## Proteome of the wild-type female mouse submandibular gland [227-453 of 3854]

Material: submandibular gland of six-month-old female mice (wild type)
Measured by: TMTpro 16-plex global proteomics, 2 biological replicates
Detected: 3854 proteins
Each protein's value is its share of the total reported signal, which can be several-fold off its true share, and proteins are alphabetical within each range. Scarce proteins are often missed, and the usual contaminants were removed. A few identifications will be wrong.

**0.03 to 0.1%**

Aars1
Abce1
Acadm
Acads
Acadsb
Acadvl
Acsl1
Acss1
Actn1
Adh5
Aifm1
Ak3
Aldh18a1
Aldh1l1
Aldh7a1
Aldh9a1
Anp32a
Anpep
Anxa1
Anxa2
Anxa4
Anxa7
Ap1b1
Arf5
Arhgdia
Atp5pb
Atp5pf
Ca3
Cand1
Canx
Cap1
Cbr1
Cct2
Cct3
Cct4
Cct5
Cct6a
Cct8
Ces1c
Ckap4
Col6a1
Col6a2
Copg1
Coro1a
Cox4i1
Cox5a
Cox5b
Cox6b1
Crat
Crip2
Ctnna1
Ctsd
Cyp2f2
Dars1
Dbt
Dcn
Ddx1
Ddx39b
Decr1
Dnajc3
Dnm2
Dsg2
Eci1
Eef1b
Eef1d
Eif2s1
Eif3b
Eif3c
Eif4a1
Eif5a
Epcam
Ephx1
Ergic1
Erp44
Etf1
Etfdh
Fabp5
Farsb
Fkbp2
Fkbp4
G6pdx
Galnt7
Gars1
Gatd3
Ggh
Glud1
Gmppb
Gorasp2
Gpd2
Gpx1
Gsn
Gspt1
Gstm1
H2ax
Hibch
Hmgb1
Hnrnpk
Hnrnpm
Hpx
Hsp90aa1
Hspe1
Iars1
Idh1
Idh3g
Itga6
Ivd
Jup
Kars1
Kif5b
Kng1
Lamb1
Lap3
Lars1
Letm1
Lmnb1
Lmnb2
Lrpprc
Lrrc59
Lta4h
Lum
Mia3
Mtarc2
Mthfd1
Myo1c
Nars1
Ndufa10
Ndufa4
Ndufa9
Ndufs3
Ndufv1
Niban2
Nid1
Nipsnap2
Nsf
Oat
Osbp
Oxr1
Park7
Pcbp1
Pccb
Pck2
Pdcd6ip
Pdia6
Pdxdc1
Pebp1
Pgam1
Pgd
Pgm1
Phb1
Phb2
Phgdh
Prdx2
Prdx6
Prkcsh
Prom2
Pygb
Ester hydrolase C11orf54 homolog (Q91V76)
Qars1
Rdx
Rnh1
Rpl10
Rpl11
Rpl15
Rpl17
Rpl18a
Rpl19
Rpl21
Rpl23
Rpl23a
Rpl26
Rpl27
Rpl28
Rpl32
Rpl34
Rpl35a
Rpl37
Rpl5
Rpl9
Rpn2
Rps11
Rps12
Rps17
Rps18
Rps23
Rps25
Rps27a
Rps7
Rps8
Rpsa
Rtcb
Sars1
Sec23b
Selenbp1
Slc25a12
Slc25a3
Slc3a2
Sntb1
Sod1
Sorbs2
Spcs2
Srp54
Srp68
Srpra
Ssr1
St13
St3gal4
Stip1
Syncrip
Tagln
Tagln2
Tars1
Tcp1
Tgm2
Tmed10
Tmed9
Tmem214
Tpd52
Txn
Ucp1
Ufl1
Uqcrb
Uqcrfs1
Vars1
Vat1
Vdac3
Yars1
Ywhaq